Compounds identified in a solid-phase extracted algal extract

An extract of algae, species not given, was concentrated on PPL styrene-divinylbenzene sorbent and analysed by liquid chromatography with tandem mass spectrometry in several laboratories as part of an interlaboratory comparison of marine organic matter analysis. Compounds were named by matching fragmentation spectra to reference libraries, so only a small fraction of the extract receives a name.

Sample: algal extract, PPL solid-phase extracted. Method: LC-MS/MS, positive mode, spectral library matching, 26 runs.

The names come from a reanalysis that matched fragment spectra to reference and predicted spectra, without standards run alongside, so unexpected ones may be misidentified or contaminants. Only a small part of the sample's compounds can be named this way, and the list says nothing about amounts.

| metabolite | runs found in |
| --- | --- |
| Dihydroactinidiolide | 23/26 |
| Loliolide | 23/26 |
| Glu-Tyr | 20/26 |
| 5'-Deoxy-5'-(methylsulfinyl)adenosine | 16/26 |
| Tyrosine | 15/26 |
| Glycerophosphocholine | 9/26 |
| Indole-3-carboxylic acid | 4/26 |
| Lumichrome | 4/26 |
| N-Acetylmuramic acid | 4/26 |
| N-Acetylphenylalanine | 2/26 |

The carotenoid breakdown products loliolide and dihydroactinidiolide sit alongside amino acid-derived compounds such as tyrosine and the dipeptide Glu-Tyr. 5'-Deoxy-5'-(methylsulfinyl)adenosine is an oxidised form of methylthioadenosine, a by-product of polyamine synthesis. Lumichrome is a light-induced breakdown product of riboflavin, and N-acetylmuramic acid is a bacterial cell-wall sugar that may come from bacteria associated with the algae.